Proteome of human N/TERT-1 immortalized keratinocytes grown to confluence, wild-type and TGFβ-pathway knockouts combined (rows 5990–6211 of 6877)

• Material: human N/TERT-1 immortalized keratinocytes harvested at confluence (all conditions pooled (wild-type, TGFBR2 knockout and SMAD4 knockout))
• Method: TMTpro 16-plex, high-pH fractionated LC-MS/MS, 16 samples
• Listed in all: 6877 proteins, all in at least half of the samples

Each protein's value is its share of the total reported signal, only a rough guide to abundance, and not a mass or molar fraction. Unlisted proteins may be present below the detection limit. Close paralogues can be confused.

gene	accession	share (ppm)
DHDH	Q9UQ10	2.2
SMPD1	P17405	2.2
PDCD1LG2	Q9BQ51	2.2
CAMSAP2	Q08AD1	2.2
CACFD1	Q9UGQ2	2.2
TLE1	Q04724	2.2
LAMP3	Q9UQV4	2.2
DES	P17661	2.2
MEGF8	Q7Z7M0	2.1
TUBGCP6	Q96RT7	2.1
FSTL3	O95633	2.1
SLC22A5	O76082	2.1
MARK1	Q9P0L2	2.1
GPR155	Q7Z3F1	2.1
TNFRSF1A	P19438	2.1
ASNS	P08243	2.1
SZRD1	Q7Z422	2.1
BTBD9	Q96Q07	2.1
ZNF654	Q8IZM8	2.1
POLA1	P09884	2.1
STARD9	Q9P2P6	2.1
RERE	Q9P2R6	2.1
PRKACB	P22694	2.1
MTM1	Q13496	2.1
KIFC3	Q9BVG8	2.1
PRPS2	P11908	2.1
MLX	Q9UH92	2.1
MYL6B	P14649	2.1
WASH2P	Q6VEQ5	2.1
ASAP2	O43150	2.1
METTL16	Q86W50	2.1
SH3PXD2B	A1X283	2.1
VPS54	Q9P1Q0	2.1
C2CD3	Q4AC94	2.1
F2RL1	P55085	2.1
EIF2B2	P49770	2
ZBTB41	Q5SVQ8	2
GK3	Q14409	2
YTHDC2	Q9H6S0	2
SAC3D1	A6NKF1	2
TRIM3	O75382	2
ZNF655	Q8N720	2
POGK	Q9P215	2
TSR3	Q9UJK0	2
PSME3IP1	Q9GZU8	2
MTMR3	Q13615	2
RASSF8	Q8NHQ8	2
TAF8	Q7Z7C8	2
RP9	Q8TA86	2
ADSS2	P30520	2
MTMR11	A4FU01	2
WDR59	Q6PJI9	2
LZTR1	Q8N653	2
SNCG	O76070	2
OCC1	Q8TAD7	2
TRADD	Q15628	2
LIG4	P49917	2
UBE2E2	Q96LR5	2
TTK	P33981	2
RAB11FIP4	Q86YS3	2
ZNF91	Q05481	2
CCDC22	O60826	2
PLCG1	P19174	2
TFAP4	Q01664	2
ANXA2P2	A6NMY6	2
CYTH3	O43739	2
SMAP	O00193	2
MLLT3	P42568	2
CCNB1	P14635	1.9
PRICKLE3	O43900	1.9
WWP1	Q9H0M0	1.9
SPG11	Q96JI7	1.9
MAP3K6	O95382	1.9
COL22A1	Q8NFW1	1.9
IBTK	Q9P2D0	1.9
SIX4	Q9UIU6	1.9
PRRG1	O14668	1.9
CEP192	Q8TEP8	1.9
SH2D4A	Q9H788	1.9
CENPO	Q9BU64	1.9
MAST4	O15021	1.9
ERN1	O75460	1.9
NME7	Q9Y5B8	1.9
BRWD3	Q6RI45	1.9
NKAPD1	Q6ZUT1	1.9
DOP1B	Q9Y3R5	1.9
ABCD4	O14678	1.9
UBTD1	Q9HAC8	1.9
B3GNT5	Q9BYG0	1.9
PEX2	P28328	1.9
PDE4DIP	Q5VU43	1.9
SINHCAF	Q9NP50	1.9
VSIR	Q9H7M9	1.9
C1orf43	Q9BWL3	1.9
HSP90AB2P	Q58FF8	1.9
ASMTL	O95671	1.9
KIF21A	Q7Z4S6	1.9
B4GALT3	O60512	1.9
CCDC43	Q96MW1	1.9
FZD1	Q9UP38	1.9
SIGIRR	Q6IA17	1.9
ARB2A	Q8WUF8	1.8
RASA3	Q14644	1.8
KIF1B	O60333	1.8
PRXL2C	Q7RTV5	1.8
BTAF1	O14981	1.8
ASPHD2	Q6ICH7	1.8
ADSL	P30566	1.8
CENPH	Q9H3R5	1.8
MAPRE3	Q9UPY8	1.8
ABRAXAS2	Q15018	1.8
POC1A	Q8NBT0	1.8
ASPSCR1	Q9BZE9	1.8
MBTPS2	O43462	1.8
TXNRD1	Q16881	1.8
SLC25A40	Q8TBP6	1.8
BIRC6	Q9NR09	1.8
ARID5B	Q14865	1.8
MCRIP1	C9JLW8	1.8
TNRC6A	Q8NDV7	1.8
GABPB1	Q06547	1.8
NDFIP1	Q9BT67	1.8
DNMBP	Q6XZF7	1.8
NETO2	Q8NC67	1.8
PIAS1	O75925	1.8
NLRP1	Q9C000	1.8
LGR4	Q9BXB1	1.8
CNTROB	Q8N137	1.8
PLLP	Q9Y342	1.8
NCOA4	Q13772	1.8
EVC	P57679	1.8
PBK	Q96KB5	1.8
ACTN3	Q08043	1.8
SPRR2D	P22532	1.8
ESCO1	Q5FWF5	1.8
KATNA1	O75449	1.7
SLC25A29	Q8N8R3	1.7
MSL3	Q8N5Y2	1.7
USP24	Q9UPU5	1.7
ZBTB14	O43829	1.7
ELMO2	Q96JJ3	1.7
ZRSR2	Q15696	1.7
IFT81	Q8WYA0	1.7
ACSS3	Q9H6R3	1.7
ANO1	Q5XXA6	1.7
ARMT1	Q9H993	1.7
UROD	P06132	1.7
KRIT1	O00522	1.7
MIEN1	Q9BRT3	1.7
RAPH1	Q70E73	1.7
RETREG2	Q8NC44	1.7
UGT8	Q16880	1.7
AFAP1L2	Q8N4X5	1.7
STK25	O00506	1.7
PFKM	P08237	1.7
MELK	Q14680	1.7
PLXNA3	P51805	1.7
TUT7	Q5VYS8	1.7
SH3GLB2	Q9NR46	1.7
PPP1R21	Q6ZMI0	1.6
PROS1	P07225	1.6
ZNF524	Q96C55	1.6
PRDM15	P57071	1.6
HERC4	Q5GLZ8	1.6
ZNF568	Q3ZCX4	1.6
NKIRAS2	Q9NYR9	1.6
FAM193A	P78312	1.6
ANKRD46	Q86W74	1.6
ZNF219	Q9P2Y4	1.6
ZNF573	Q86YE8	1.6
SHB	Q15464	1.6
ANKRD54	Q6NXT1	1.6
DICER1	Q9UPY3	1.6
SELENOK	Q9Y6D0	1.6
TIMP2	P16035	1.6
KANSL2	Q9H9L4	1.6
SEPHS1	P49903	1.6
VPS36	Q86VN1	1.6
SMG7	Q92540	1.6
SLC25A52	Q3SY17	1.6
LTN1	O94822	1.6
KRT19	P08727	1.6
R3HDM1	Q15032	1.6
SLC41A3	Q96GZ6	1.6
NADSYN1	Q6IA69	1.6
NUDT2	P50583	1.6
TRPM7	Q96QT4	1.6
FOCAD	Q5VW36	1.6
SMG5	Q9UPR3	1.6
KLHL8	Q9P2G9	1.6
RAB11FIP3	O75154	1.6
TRAF4	Q9BUZ4	1.6
CEP68	Q76N32	1.6
LAPTM4A	Q15012	1.6
NEDD4	P46934	1.5
SCARA3	Q6AZY7	1.5
DRAP1	Q14919	1.5
CEP57	Q86XR8	1.5
PTPRM	P28827	1.5
CMTM7	Q96FZ5	1.5
NFKB2	Q00653	1.5
ZNF133	P52736	1.5
SCYL3	Q8IZE3	1.5
DENND11	A4D1U4	1.5
COL6A1	P12109	1.5
TENT2	Q6PIY7	1.5
ZNF324	O75467	1.5
CPNE2	Q96FN4	1.5
PWWP2A	Q96N64	1.5
TBC1D2B	Q9UPU7	1.5
CHST12	Q9NRB3	1.5
NLGN4X	Q8N0W4	1.5
DUSP3	P51452	1.5
ZNF765	Q7L2R6	1.5
GPR39	O43194	1.5
SEC14L2	O76054	1.5
DAB2	P98082	1.5
ORMDL1	Q9P0S3	1.5
C6orf141	Q5SZD1	1.5
CKB	P12277	1.5
KRT73	Q86Y46	1.5
MYL9	P24844	1.5